SAL2 (3',5'-bisphosphate nucleotidase 2), Arabidopsis thaliana

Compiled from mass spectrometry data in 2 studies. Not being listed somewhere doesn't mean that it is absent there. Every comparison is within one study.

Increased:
* pNHP1 line vs wild type, in leaves of 28-day-old Arabidopsis thaliana plants: 2.5× (n=3)
* pNHP2 line vs wild type, in leaves of 28-day-old Arabidopsis thaliana plants: 2.4× (n=3)
* nitrogen starvation vs control with nitrogen, in atg7 knockout, in Arabidopsis thaliana plants: quantified only in atg7 N starvation (n=4)